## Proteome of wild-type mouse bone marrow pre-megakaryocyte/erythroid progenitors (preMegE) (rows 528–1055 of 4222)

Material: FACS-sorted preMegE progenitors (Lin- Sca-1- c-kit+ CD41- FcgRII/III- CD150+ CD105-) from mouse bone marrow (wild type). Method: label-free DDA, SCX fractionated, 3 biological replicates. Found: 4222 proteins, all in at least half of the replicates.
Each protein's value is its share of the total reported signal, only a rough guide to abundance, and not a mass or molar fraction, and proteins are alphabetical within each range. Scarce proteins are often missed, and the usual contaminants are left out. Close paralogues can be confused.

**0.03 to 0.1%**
• Abce1 (ATP-binding cassette sub-family E member 1)
• Acaa2 (3-ketoacyl-CoA thiolase, mitochondrial)
• Actl6a (Actin-like protein 6A)
• Adss2 (Adenylosuccinate synthetase isozyme 2)
• Alyref/Alyref2 (THO complex subunit 4)
• Anxa6 (Annexin A6)
• Arhgap45 (Rho GTPase-activating protein 45)
• Arid1a (AT-rich interactive domain-containing protein 1A)
• Atox1 (Copper transport protein ATOX1)
• Baz1b (Tyrosine-protein kinase BAZ1B)
• Bub3 (Mitotic checkpoint protein BUB3)
• Cacybp (Calcyclin-binding protein)
• Caprin1 (Caprin-1)
• Cdc42 (Cell division control protein 42 homolog)
• Celf2 (CUGBP Elav-like family member 2)
• Copa (Coatomer subunit alpha)
• Cox4i1 (Cytochrome c oxidase subunit 4 isoform 1, mitochondrial)
• Cpsf6 (Cleavage and polyadenylation specificity factor subunit 6)
• Cs (Citrate synthase, mitochondrial)
• Ddx39a (ATP-dependent RNA helicase DDX39A)
• Dnaja1 (DnaJ homolog subfamily A member 1)
• Dnajc9 (DnaJ homolog subfamily C member 9)
• Dock2 (Dedicator of cytokinesis protein 2)
• Dpp3 (Dipeptidyl peptidase 3)
• Eif2s1 (Eukaryotic translation initiation factor 2 subunit 1)
• Eif3g (Eukaryotic translation initiation factor 3 subunit G)
• Eif3j1/Eif3j2 (Eukaryotic translation initiation factor 3 subunit J-A)
• Eif4b (Eukaryotic translation initiation factor 4B)
• Eif4g1 (Eukaryotic translation initiation factor 4 gamma 1)
• Fabp5 (Fatty acid-binding protein 5)
• Farsb (Phenylalanine--tRNA ligase beta subunit)
• Fau (Ubiquitin-like FUBI-ribosomal protein eS30 fusion protein)
• Glrx3 (Glutaredoxin-3)
• Gnai2 (Guanine nucleotide-binding protein G(i) subunit alpha-2)
• H2ac12/H2aj/H2ac15/… (Histone H2A type 1-H)
• Hemgn (Hemogen)
• Iars1 (Isoleucine--tRNA ligase, cytoplasmic)
• Lmnb2 (Lamin-B2)
• Luc7l2 (Putative RNA-binding protein Luc7-like 2)
• Mapre1 (Microtubule-associated protein RP/EB family member 1)
• Mat2a (S-adenosylmethionine synthase isoform type-2)
• Mpo (Myeloperoxidase)
• Naa15 (N-alpha-acetyltransferase 15, NatA auxiliary subunit)
• Nolc1 (Nucleolar and coiled-body phosphoprotein 1)
• Nop2 (28S rRNA (cytosine-C(5))-methyltransferase)
• Pds5a (Sister chromatid cohesion protein PDS5 homolog A)
• Pds5b (Sister chromatid cohesion protein PDS5 homolog B)
• Pitrm1 (Presequence protease, mitochondrial)
• Polr2a (DNA-directed RNA polymerase II subunit RPB1)
• Por (NADPH--cytochrome P450 reductase)
• Prdx4 (Peroxiredoxin-4)
• Prps1 (Ribose-phosphate pyrophosphokinase 1)
• Psap (Prosaposin)
• Psma2 (Proteasome subunit alpha type-2)
• Psmb1 (Proteasome subunit beta type-1)
• Psmc6 (26S proteasome regulatory subunit 10B)
• Psmd2 (26S proteasome non-ATPase regulatory subunit 2)
• Rac1/Rac3 (Ras-related C3 botulinum toxin substrate 1)
• Rbm3 (RNA-binding protein 3)
• Rpl32 (Large ribosomal subunit protein eL32)
• Rps15a (Small ribosomal subunit protein uS8)
• Safb (Scaffold attachment factor B1)
• Septin2 (Septin-2)
• Septin6 (Septin-6)
• Septin7 (Septin-7)
• Sf3b2 (Splicing factor 3B subunit 2)
• Shmt1 (Serine hydroxymethyltransferase, cytosolic)
• Slc25a3 (Solute carrier family 25 member 3)
• Smarce1 (SWI/SNF-related matrix-associated actin-dependent regulator of chromatin subfamily E member 1)
• Smc2 (Structural maintenance of chromosomes protein 2)
• Snrnp70 (U1 small nuclear ribonucleoprotein 70 kDa)
• Snrpb/Snrpn (Small nuclear ribonucleoprotein-associated protein B)
• Snrpe (Small nuclear ribonucleoprotein E)
• Son (Protein SON)
• Syk (Tyrosine-protein kinase SYK)
• Thoc2 (THO complex subunit 2)
• Tomm70 (Mitochondrial import receptor subunit TOM70)
• Ube2v1 (Ubiquitin-conjugating enzyme E2 variant 1)
• Uggt1 (UDP-glucose:glycoprotein glucosyltransferase 1)
• Usp7 (Ubiquitin carboxyl-terminal hydrolase 7)
• Vcl (Vinculin)
• Vdac3 (Non-selective voltage-gated ion channel VDAC3)
• Wars1 (Tryptophan--tRNA ligase, cytoplasmic)

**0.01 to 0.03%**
• Aars1 (Alanine--tRNA ligase, cytoplasmic)
• Abcf1 (ATP-binding cassette sub-family F member 1)
• Abracl (Costars family protein ABRACL)
• Acads (Short-chain specific acyl-CoA dehydrogenase, mitochondrial)
• Acadvl (Very long-chain specific acyl-CoA dehydrogenase, mitochondrial)
• Aco1 (Cytoplasmic aconitate hydratase)
• Acsl5 (Long-chain-fatty-acid--CoA ligase 5)
• Actr1a (Alpha-centractin)
• Acyp1 (Acylphosphatase-1)
• Adnp (Activity-dependent neuroprotector homeobox protein)
• Adsl (Adenylosuccinate lyase)
• Aifm1 (Apoptosis-inducing factor 1, mitochondrial)
• Aimp1 (Aminoacyl tRNA synthase complex-interacting multifunctional protein 1)
• Aimp2 (Aminoacyl tRNA synthase complex-interacting multifunctional protein 2)
• Akap13 (A-kinase anchor protein 13)
• Akap8 (A-kinase anchor protein 8)
• Akr1a1 (Aldo-keto reductase family 1 member A1)
• Alad (Delta-aminolevulinic acid dehydratase)
• Aldh18a1 (Delta-1-pyrroline-5-carboxylate synthase)
• Aldh1a1 (Aldehyde dehydrogenase 1A1)
• Anxa11 (Annexin A11)
• Anxa2 (Annexin A2)
• Anxa4 (Annexin A4)
• Anxa7 (Annexin A7)
• Ap2b1 (AP-2 complex subunit beta)
• Apip (Methylthioribulose-1-phosphate dehydratase)
• Aprt (Adenine phosphoribosyltransferase)
• Arcn1 (Coatomer subunit delta)
• Arhgap1 (Rho GTPase-activating protein 1)
• Arhgef2 (Rho guanine nucleotide exchange factor 2)
• Arpc2 (Actin-related protein 2/3 complex subunit 2)
• Arpc4 (Actin-related protein 2/3 complex subunit 4)
• Arpc5 (Actin-related protein 2/3 complex subunit 5)
• Asph (Aspartyl/asparaginyl beta-hydroxylase)
• Atl3 (Atlastin-3)
• Atp1b3 (Sodium/potassium-transporting ATPase subunit beta-3)
• Atp2a2 (Sarcoplasmic/endoplasmic reticulum calcium ATPase 2)
• Atp5if1 (ATPase inhibitor, mitochondrial)
• Atp5me (ATP synthase F(0) complex subunit e, mitochondrial)
• Atrx (Transcriptional regulator ATRX)
• Atxn2l (Ataxin-2-like protein)
• Banf1 (Barrier-to-autointegration factor)
• Bclaf1 (Bcl-2-associated transcription factor 1)
• Blmh (Bleomycin hydrolase)
• Blvrb (Flavin reductase (NADPH))
• Btf3 (Transcription factor BTF3)
• Btf3l4 (Transcription factor BTF3 homolog 4)
• Btk (Tyrosine-protein kinase BTK)
• Bzw1 (eIF5-mimic protein 2)
• Calu (Calumenin)
• Capn1 (Calpain-1 catalytic subunit)
• Cat (Catalase)
• Cbx1 (Chromobox protein homolog 1)
• Ccar1 (Cell division cycle and apoptosis regulator protein 1)
• Cd47 (Leukocyte surface antigen CD47)
• Cdk1 (Cyclin-dependent kinase 1)
• Cdkn2aip (CDKN2A-interacting protein)
• Cherp (Calcium homeostasis endoplasmic reticulum protein)
• Chmp4b (Charged multivesicular body protein 4b)
• Chordc1 (Cysteine and histidine-rich domain-containing protein 1)
• Clic4 (Chloride intracellular channel protein 4)
• Cmpk1 (UMP-CMP kinase)
• Cndp2 (Cytosolic non-specific dipeptidase)
• Cnot1 (CCR4-NOT transcription complex subunit 1)
• Copb1 (Coatomer subunit beta)
• Copb2 (Coatomer subunit beta')
• Cops4 (COP9 signalosome complex subunit 4)
• Coro1b (Coronin-1B)
• Coro1c (Coronin-1C)
• Coro7 (Coronin-7)
• Cox5a (Cytochrome c oxidase subunit 5A, mitochondrial)
• Cox6b1 (Cytochrome c oxidase subunit 6B1)
• Cox6c (Cytochrome c oxidase subunit 6C)
• Cox7c (Cytochrome c oxidase subunit 7C, mitochondrial)
• Cpne2 (Copine-2)
• Cpsf2 (Cleavage and polyadenylation specificity factor subunit 2)
• Creb1 (Cyclic AMP-responsive element-binding protein 1)
• Creg1 (Protein CREG1)
• Crkl (Crk-like protein)
• Csk (Tyrosine-protein kinase CSK)
• Csnk2a1 (Casein kinase II subunit alpha)
• Csnk2b (Casein kinase II subunit beta)
• Cstf2 (Cleavage stimulation factor subunit 2)
• Ctbp1 (C-terminal-binding protein 1)
• Ctcf (Transcriptional repressor CTCF)
• Ctsz (Cathepsin Z)
• Cul1 (Cullin-1)
• Cyrib (CYFIP-related Rac1 interactor B)
• Dazap1 (DAZ-associated protein 1)
• Dbi (Acyl-CoA-binding protein)
• Dbnl (Drebrin-like protein)
• Dctn2 (Dynactin subunit 2)
• Ddost (Dolichyl-diphosphooligosaccharide--protein glycosyltransferase 48 kDa subunit)
• Ddx18 (ATP-dependent RNA helicase DDX18)
• Ddx19a (ATP-dependent RNA helicase DDX19A)
• Ddx23 (Probable ATP-dependent RNA helicase DDX23)
• Ddx42 (ATP-dependent RNA helicase DDX42)
• Ddx6 (Probable ATP-dependent RNA helicase DDX6)
• Dgkz (Diacylglycerol kinase zeta)
• Dhfr (Dihydrofolate reductase)
• Diaph1 (Protein diaphanous homolog 1)
• Dis3 (Exosome complex exonuclease RRP44)
• Dlat (Dihydrolipoyllysine-residue acetyltransferase component of pyruvate dehydrogenase complex, mitochondrial)
• Dld (Dihydrolipoyl dehydrogenase, mitochondrial)
• Dlst (Dihydrolipoyllysine-residue succinyltransferase component of 2-oxoglutarate dehydrogenase complex, mitochondrial)
• Dnajc2 (DnaJ homolog subfamily C member 2)
• Dnajc8 (DnaJ homolog subfamily C member 8)
• Dnm1l (Dynamin-1-like protein)
• Dnm2 (Dynamin-2)
• Dnttip2 (Deoxynucleotidyltransferase terminal-interacting protein 2)
• Dpf2 (Zinc finger protein ubi-d4)
• Dpysl2 (Dihydropyrimidinase-related protein 2)
• Dut (Deoxyuridine 5'-triphosphate nucleotidohydrolase)
• Dynll2 (Dynein light chain 2, cytoplasmic)
• Echs1 (Enoyl-CoA hydratase, mitochondrial)
• Eci1 (Enoyl-CoA delta isomerase 1, mitochondrial)
• Ecpas (Proteasome adapter and scaffold protein ECM29)
• Efhd2 (EF-hand domain-containing protein D2)
• Ehd1 (EH domain-containing protein 1)
• Eif1 (Eukaryotic translation initiation factor 1)
• Eif1ax (Eukaryotic translation initiation factor 1A, X-chromosomal)
• Eif1b (Eukaryotic translation initiation factor 1b)
• Eif2a (Eukaryotic translation initiation factor 2A)
• Eif3e (Eukaryotic translation initiation factor 3 subunit E)
• Eif3f (Eukaryotic translation initiation factor 3 subunit F)
• Eif3h (Eukaryotic translation initiation factor 3 subunit H)
• Eif3k (Eukaryotic translation initiation factor 3 subunit K)
• Eif3m (Eukaryotic translation initiation factor 3 subunit M)
• Eif4e (Eukaryotic translation initiation factor 4E)
• Eif4g2 (Eukaryotic translation initiation factor 4 gamma 2)
• Eif5 (Eukaryotic translation initiation factor 5)
• Eif5b (Eukaryotic translation initiation factor 5B)
• Elac2 (Zinc phosphodiesterase ELAC protein 2)
• Elob (Elongin-B)
• Eml2 (Echinoderm microtubule-associated protein-like 2)
• Epb41 (Protein 4.1)
• Erap1 (Endoplasmic reticulum aminopeptidase 1)
• Esyt1 (Extended synaptotagmin-1)
• Etf1 (Eukaryotic peptide chain release factor subunit 1)
• Ezr (Ezrin)
• FAM120A (Constitutive coactivator of PPAR-gamma-like protein 1)
• Farsa (Phenylalanine--tRNA ligase alpha subunit)
• Fis1 (Mitochondrial fission 1 protein)
• Fkbp3 (Peptidyl-prolyl cis-trans isomerase FKBP3)
• Flnb (Filamin-B)
• Fmnl1 (Formin-like protein 1)
• G6pdx (Glucose-6-phosphate 1-dehydrogenase X)
• Galk1 (Galactokinase)
• Ganab (Neutral alpha-glucosidase AB)
• Gars1 (Glycine--tRNA ligase)
• Gata1 (Erythroid transcription factor)
• Gatd3 (Glutamine amidotransferase-like class 1 domain-containing protein 3, mitochondrial)
• Gclm (Glutamate--cysteine ligase regulatory subunit)
• Gcn1 (Stalled ribosome sensor GCN1)
• Glo1 (Lactoylglutathione lyase)
• Glrx (Glutaredoxin-1)
• Gm2a (Ganglioside GM2 activator)
• Gmfb (Glia maturation factor beta)
• Gmps (GMP synthase [glutamine-hydrolyzing])
• Gnb1 (Guanine nucleotide-binding protein G(I)/G(S)/G(T) subunit beta-1)
• Gnl3 (Guanine nucleotide-binding protein-like 3)
• Gpd2 (Glycerol-3-phosphate dehydrogenase, mitochondrial)
• Gspt1 (Eukaryotic peptide chain release factor GTP-binding subunit ERF3A)
• Gstm1 (Glutathione S-transferase Mu 1)
• Gstm5 (Glutathione S-transferase Mu 5)
• Gtpbp1 (GTP-binding protein 1)
• Gtpbp4 (GTP-binding protein 4)
• H1-0 (Histone H1.0)
• H1f10 (H1 histone family, member X)
• Hadh (Hydroxyacyl-coenzyme A dehydrogenase, mitochondrial)
• Hadhb (Trifunctional enzyme subunit beta, mitochondrial)
• Hars1 (Histidine--tRNA ligase, cytoplasmic)
• Hcls1 (Hematopoietic lineage cell-specific protein)
• Hdac2 (Histone deacetylase 2)
• Hdlbp (Vigilin)
• Hmbs (Porphobilinogen deaminase)
• Hnrnpll (Heterogeneous nuclear ribonucleoprotein L-like)
• Hsd17b10 (3-hydroxyacyl-CoA dehydrogenase type-2)
• Hsd17b12 (Very-long-chain 3-oxoacyl-CoA reductase)
• Hsd17b4 (Peroxisomal multifunctional enzyme type 2)
• Huwe1 (E3 ubiquitin-protein ligase HUWE1)
• Ide
• Idh1 (Isocitrate dehydrogenase [NADP] cytoplasmic)
• Idh3a (Isocitrate dehydrogenase [NAD] subunit alpha, mitochondrial)
• Idh3b (Isocitrate dehydrogenase)
• Idh3g (Isocitrate dehydrogenase [NAD] subunit gamma 1, mitochondrial)
• Ilf2 (Interleukin enhancer-binding factor 2)
• Impa1 (Inositol monophosphatase 1)
• Impdh2 (Inosine-5'-monophosphate dehydrogenase 2)
• Inpp5d (Phosphatidylinositol 3,4,5-trisphosphate 5-phosphatase 1)
• Isyna1 (Inositol-3-phosphate synthase 1)
• Itgb1 (Integrin beta-1)
• Itpa (Inosine triphosphate pyrophosphatase)
• Ivd (Isovaleryl-CoA dehydrogenase, mitochondrial)
• Jpt1 (Jupiter microtubule associated homolog 1)
• Jpt2 (Jupiter microtubule associated homolog 2)
• Kcnab2 (Voltage-gated potassium channel subunit beta-2)
• Kdm1a (Lysine-specific histone demethylase 1A)
• Kif5b (Kinesin-1 heavy chain)
• Kit (Mast/stem cell growth factor receptor Kit)
• Lamp2 (Lysosome-associated membrane glycoprotein 2)
• Lap3 (Cytosol aminopeptidase)
• Larp1 (La-related protein 1)
• Lasp1 (LIM and SH3 domain protein 1)
• Lgals3bp (Galectin-3-binding protein)
• Lonp1 (Lon protease homolog, mitochondrial)
• Lrrc47 (Leucine-rich repeat-containing protein 47)
• Lsm2 (U6 snRNA-associated Sm-like protein LSm2)
• Lsm3 (U6 snRNA-associated Sm-like protein LSm3)
• Lsm5 (U6 snRNA-associated Sm-like protein LSm5)
• Lsm8 (U6 snRNA-associated Sm-like protein LSm8)
• Mapk1 (Mitogen-activated protein kinase 1)
• Mars1 (Methionine--tRNA ligase, cytoplasmic)
• Mast4 (Microtubule-associated serine/threonine-protein kinase 4)
• Mat2b (Methionine adenosyltransferase 2 subunit beta)
• Mbnl1 (Muscleblind like splicing regulator 1)
• Me2 (NAD-dependent malic enzyme, mitochondrial)
• Mlec (Malectin)
• Mogs (Mannosyl-oligosaccharide glucosidase)
• Mrpl12 (Large ribosomal subunit protein bL12m)
• Msh2 (DNA mismatch repair protein Msh2)
• Msh6 (DNA mismatch repair protein Msh6)
• Mta1 (Metastasis associated 1)
• Mta2 (Metastasis-associated protein MTA2)
• Mtap (S-methyl-5'-thioadenosine phosphorylase)
• Mtco2 (Cytochrome c oxidase subunit 2)
• Mtpap (Poly(A) RNA polymerase, mitochondrial)
• Mtpn (Myotrophin)
• Mtrex (Exosome RNA helicase MTR4)
• Myg1 (MYG1 exonuclease)
• Myl1 (Myosin light chain 1/3, skeletal muscle isoform)
• Myl12a (Myosin, light chain 12A, regulatory, non-sarcomeric)
• Nans (N-acetylneuraminate-9-phosphate synthase)
• Napa (Alpha-soluble NSF attachment protein)
• Nars1 (Asparagine--tRNA ligase, cytoplasmic)
• Nat10 (RNA cytidine acetyltransferase)
• Ncor1 (Nuclear receptor corepressor 1)
• Ndufa4 (Cytochrome c oxidase subunit NDUFA4)
• Ndufv1 (NADH dehydrogenase [ubiquinone] flavoprotein 1, mitochondrial)
• Nedd4 (E3 ubiquitin-protein ligase NEDD4)
• Nherf1 (Na(+)/H(+) exchange regulatory cofactor NHE-RF1)
• Nhp2 (H/ACA ribonucleoprotein complex subunit 2)
• Nit2 (Omega-amidase NIT2)
• Nme1 (Nucleoside diphosphate kinase A)
• Nnt (NAD(P) transhydrogenase, mitochondrial)
• Npm3 (Nucleoplasmin-3)
• Nsf (Vesicle-fusing ATPase)
• Nsfl1c (NSFL1 cofactor p47)
• Nucb1 (Nucleobindin-1)
• Nucks1 (Nuclear ubiquitous casein and cyclin-dependent kinase substrate 1)
• Nudt21 (Cleavage and polyadenylation specificity factor subunit 5)
• Nudt5 (ADP-sugar pyrophosphatase)
• Nup155 (Nuclear pore complex protein Nup155)
• Nup205 (Nucleoporin 205)
• Nup214 (Nuclear pore complex protein Nup214)
• Nup62 (Nuclear pore glycoprotein p62)
• Nup93 (Nuclear pore complex protein Nup93)
• Nup98 (Nuclear pore complex protein Nup98-Nup96)
• Nxf1 (Nuclear RNA export factor 1)
• Oat (Ornithine aminotransferase, mitochondrial)
• Ogt (UDP-N-acetylglucosamine--peptide N-acetylglucosaminyltransferase 110 kDa subunit)
• Ola1 (Obg-like ATPase 1)
• Optn (Optineurin)
• Osbpl8 (Oxysterol-binding protein-related protein 8)
• Ostf1 (Osteoclast-stimulating factor 1)
• Otub1 (Ubiquitin thioesterase OTUB1)
• Pabpn1 (Polyadenylate-binding protein 2)
• Pafah1b1 (Platelet-activating factor acetylhydrolase IB subunit beta)
• Pafah1b3 (Platelet-activating factor acetylhydrolase IB subunit alpha1)
• Pcmt1 (Protein-L-isoaspartate(D-aspartate) O-methyltransferase)
• Pdcd11 (Protein RRP5 homolog)
• Pdcd6ip (Programmed cell death 6-interacting protein)
• Pdhb (Pyruvate dehydrogenase E1 component subunit beta, mitochondrial)
• Pfkl (ATP-dependent 6-phosphofructokinase, liver type)
• Pgm1 (Phosphoglucomutase-1)
• Pgm2 (Phosphopentomutase)
• Phf6 (PHD finger protein 6)
• Phpt1 (14 kDa phosphohistidine phosphatase)
• Plrg1 (Pleiotropic regulator 1)
• Pml (Protein PML)
• Pnn (Pinin)
• Pola1 (DNA polymerase alpha catalytic subunit)
• Pold1 (DNA polymerase delta catalytic subunit)
• Poldip3 (Polymerase delta-interacting protein 3)
• Polr2b (DNA-directed RNA polymerase II subunit RPB2)
• Ppat (Amidophosphoribosyltransferase)
• Ppif (Peptidyl-prolyl cis-trans isomerase F, mitochondrial)
• Ppm1g (Protein phosphatase 1G)
• Prdx5 (Peroxiredoxin-5, mitochondrial)
• Prim2 (DNA primase large subunit)
• Prkar2b (cAMP-dependent protein kinase type II-beta regulatory subunit)
• Prkcsh (Glucosidase 2 subunit beta)
• Prpf3 (U4/U6 small nuclear ribonucleoprotein Prp3)
• Prpf31 (U4/U6 small nuclear ribonucleoprotein Prp31)
• Prpf4 (U4/U6 small nuclear ribonucleoprotein Prp4)
• Prpf40a (Pre-mRNA-processing factor 40 homolog A)
• Prpf6 (Pre-mRNA-processing factor 6)
• Prpsap2 (Phosphoribosyl pyrophosphate synthase-associated protein 2)
• Prrc2c (Protein PRRC2C)
• Psmb2 (Proteasome subunit beta type-2)
• Psmb7 (Proteasome subunit beta type-7)
• Psmc1 (26S proteasome regulatory subunit 4)
• Psmc4 (26S proteasome regulatory subunit 6B)
• Psmd12 (26S proteasome non-ATPase regulatory subunit 12)
• Psmd13 (26S proteasome non-ATPase regulatory subunit 13)
• Psmd14 (26S proteasome non-ATPase regulatory subunit 14)
• Psmd4 (26S proteasome non-ATPase regulatory subunit 4)
• Psmd5 (26S proteasome non-ATPase regulatory subunit 5)
• Psmd6 (26S proteasome non-ATPase regulatory subunit 6)
• Psmd7 (26S proteasome non-ATPase regulatory subunit 7)
• Psme2 (Proteasome activator complex subunit 2)
• Psme3 (Proteasome activator complex subunit 3)
• Pspc1 (Paraspeckle component 1)
• Ptpa (Serine/threonine-protein phosphatase 2A activator)
• Ptprc (Receptor-type tyrosine-protein phosphatase C)
• Pus7 (Pseudouridylate synthase 7 homolog)
• Pycard (Apoptosis-associated speck-like protein containing a CARD)
• Pygb (Glycogen phosphorylase, brain form)
• Pygl (Glycogen phosphorylase, liver form)
• Qars1 (Glutamine--tRNA ligase)
• Qdpr (Dihydropteridine reductase)
• Rab1a (Ras-related protein Rab-1A)
• Rab5c (Ras-related protein Rab-5C)
• Rab6a/Rab6b (Ras-related protein Rab-6A)
• Rad21 (Double-strand-break repair protein rad21 homolog)
• Rad23b (UV excision repair protein RAD23 homolog B)
• Rad50 (DNA repair protein RAD50)
• Rae1 (mRNA export factor)
• Ranbp3 (Ran-binding protein 3)
• Rangap1 (Ran GTPase-activating protein 1)
• Raver1 (Ribonucleoprotein PTB-binding 1)
• Rbm14 (RNA-binding protein 14)
• Rbm25 (RNA-binding protein 25)
• Rbm8a (RNA-binding protein 8A)
• Rdx (Radixin)
• Rfc1 (Replication factor C subunit 1)
• Rfc2 (Replication factor C subunit 2)
• Rfc4 (Replication factor C subunit 4)
• Rnaseh2a (Ribonuclease H2 subunit A)
• Rnf213 (E3 ubiquitin-protein ligase RNF213)
• Rnmt (mRNA cap guanine-N(7) methyltransferase)
• Rnps1 (RNA-binding protein with serine-rich domain 1)
• Rpa3 (Replication protein A 14 kDa subunit)
• Rpia (Ribose-5-phosphate isomerase)
• Rpl36 (Large ribosomal subunit protein eL36)
• Rpl37a (Large ribosomal subunit protein eL43)
• Rpn2 (Dolichyl-diphosphooligosaccharide--protein glycosyltransferase subunit 2)
• Rpp40 (Ribonuclease P protein subunit p40)
• Rps15 (Small ribosomal subunit protein uS19)
• Rps27l (Small ribosomal subunit protein eS27-like)
• Rps28 (Small ribosomal subunit protein eS28)
• Rrbp1 (Ribosome-binding protein 1)
• Rsu1 (Ras suppressor protein 1)
• RTRAF (RNA transcription, translation and transport factor protein)
• S100a11 (Protein S100-A11)
• Samhd1 (Deoxynucleoside triphosphate triphosphohydrolase SAMHD1)
• Sars1 (Serine--tRNA ligase, cytoplasmic)
• Sart1 (U4/U6.U5 tri-snRNP-associated protein 1)
• Sart3 (Spliceosome associated factor 3, U4/U6 recycling protein)
• Scin (Scinderin)
• Sec13 (Protein SEC13 homolog)
• Sec31a (Protein transport protein Sec31A)
• Sephs1 (Selenide, water dikinase 1)
• Sfxn1 (Sideroflexin-1)
• Sh3bgrl (Adapter Sh3bgrl)
• Siglec1 (Sialoadhesin)
• Skp1 (S-phase kinase-associated protein 1)
• Slc25a4 (ADP/ATP translocase 1)
• Slc3a2 (Amino acid transporter heavy chain SLC3A2)
• Slk (STE20-like serine/threonine-protein kinase)
• Sltm (SAFB-like transcription modulator)
• Smarcd2 (SWI/SNF-related matrix-associated actin-dependent regulator of chromatin subfamily D member 2)
• Smc4 (Structural maintenance of chromosomes protein 4)
• Smu1 (WD40 repeat-containing protein SMU1)
• Snrnp40 (U5 small nuclear ribonucleoprotein 40 kDa protein)
• Snrpa1 (U2 small nuclear ribonucleoprotein A')
• Snrpc (U1 small nuclear ribonucleoprotein C)
• Snrpg (Small nuclear ribonucleoprotein G)
• Snx1 (Sorting nexin-1)
• Snx5 (Sorting nexin-5)
• Sod2 (Superoxide dismutase [Mn], mitochondrial)
• Sord (Sorbitol dehydrogenase)
• Spr (Sepiapterin reductase)
• Sri (Sorcin)
• Srm (Spermidine synthase)
• Srp54 (Signal recognition particle subunit SRP54)
• Srp68 (Signal recognition particle subunit SRP68)
• Srp72 (Signal recognition particle subunit SRP72)
• Srrm1 (Serine/arginine repetitive matrix protein 1)
• Srsf11 (Serine and arginine-rich splicing factor 11)
• Srsf6 (Serine/arginine-rich splicing factor 6)
• Stat1 (Signal transducer and activator of transcription 1)
• Stk26 (Serine/threonine-protein kinase 26)
• Stk4 (Serine/threonine-protein kinase 4)
• Stom (Stomatin)
• Strap (Serine-threonine kinase receptor-associated protein)
• Stxbp2 (Syntaxin-binding protein 2)
• Sucla2 (Succinate--CoA ligase [ADP-forming] subunit beta, mitochondrial)
• Suclg1 (Succinate--CoA ligase [ADP/GDP-forming] subunit alpha, mitochondrial)
• Supt5h (Transcription elongation factor SPT5)
• Supt6h (Transcription elongation factor SPT6)
• Taok3 (Serine/threonine-protein kinase TAO3)
• Tars1 (Threonine--tRNA ligase 1, cytoplasmic)
• Tbca (Tubulin-specific chaperone A)
• Tcerg1 (Transcription elongation regulator 1)
• Thop1 (Thimet oligopeptidase)
• Thumpd1 (THUMP domain-containing protein 1)
• Timm13 (Mitochondrial import inner membrane translocase subunit Tim13)
• Tmod3 (Tropomodulin-3)
• Tnpo1 (Transportin-1)
• Tpd52l2 (Tumor protein D54)
• Tpp2 (Tripeptidyl-peptidase 2)
• Tra2b (Transformer-2 protein homolog beta)
• Trap1 (Heat shock protein 75 kDa, mitochondrial)
• Trappc8 (Trafficking protein particle complex 8)
• Tsn (Translin)
• Ttll12 (Tubulin--tyrosine ligase-like protein 12)
• Twf2 (Twinfilin-2)
• Txnrd1 (Thioredoxin reductase 1, cytoplasmic)
• U2surp (U2 snRNP-associated SURP motif-containing protein)
• Uba6 (Ubiquitin-like modifier-activating enzyme 6)
• Ubap2l (Ubiquitin-associated protein 2-like)
• Ube2d3 (Ubiquitin-conjugating enzyme E2 D3)
• Ube2l3 (Ubiquitin-conjugating enzyme E2 L3)
• Ube2m (NEDD8-conjugating enzyme Ubc12)
• Ubtf (Nucleolar transcription factor 1)
• Uchl3/Uchl4 (Ubiquitin carboxyl-terminal hydrolase isozyme L3)
• Urod (Uroporphyrinogen decarboxylase)
• Usp14 (Ubiquitin carboxyl-terminal hydrolase 14)
• Usp15 (Ubiquitin carboxyl-terminal hydrolase 15)
• Usp48 (Ubiquitin carboxyl-terminal hydrolase 48)
• Vamp5 (Vesicle-associated membrane protein 5)
• Vapa (Vesicle-associated membrane protein-associated protein A)
• Vat1 (Synaptic vesicle membrane protein VAT-1 homolog)
• Vps35 (Vacuolar protein sorting-associated protein 35)
• Vrk1 (Serine/threonine-protein kinase VRK1)
• Vwa5a (von Willebrand factor A domain-containing protein 5A)
• Wdr12 (Ribosome biogenesis protein WDR12)
• Wdr5 (WD repeat-containing protein 5)
• Xpo1 (Exportin-1)
• Xrn2 (5'-3' exoribonuclease 2)
• Yars1 (Tyrosine--tRNA ligase, cytoplasmic)
• Ybx3 (Y-box-binding protein 3)
• Znf638 (Zinc finger protein 638)
• Zyx (Zyxin)